## Homo sapiens TMEM64, Transmembrane protein 64 [Q6YI46]

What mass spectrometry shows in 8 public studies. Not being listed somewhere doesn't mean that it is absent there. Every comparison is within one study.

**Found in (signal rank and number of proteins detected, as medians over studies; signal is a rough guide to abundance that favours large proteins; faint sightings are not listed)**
- LS180 cells | rank 4800 of 11000 (1 study)
- MCF7 cells | rank 4800 of 8200 (2 studies, 4600 to 5000)
- D283 Med cells | rank 6000 of 9600 (1 study)

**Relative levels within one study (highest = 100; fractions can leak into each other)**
- MCF7 cells 100, LCC2 cells 62, BT-549 cells 38, HCC70 cells 37, down to HCC1937 cells 30
- MCF7 cells 100, HCC38 cells 39, HCC1419 cells 35, SUM149PT cells 34, down to BT-20 cells 24

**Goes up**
- induced hepatocytes differentiated from human iPSCs in culture vs human induced pluripotent stem cells; induced hepatocytes vs iPSCs, both control: 1.6-fold (n=5)

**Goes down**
- human MCF7 breast cancer cells; STARD7 shRNA knockdown vs control shRNA: 4.6-fold (n=3)

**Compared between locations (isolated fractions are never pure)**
- human neural stem cells; nucleus vs whole cell input: 2.1-fold lower (n=4)
- human neural stem cells; nucleus vs cytosol: 2.1-fold lower (n=4)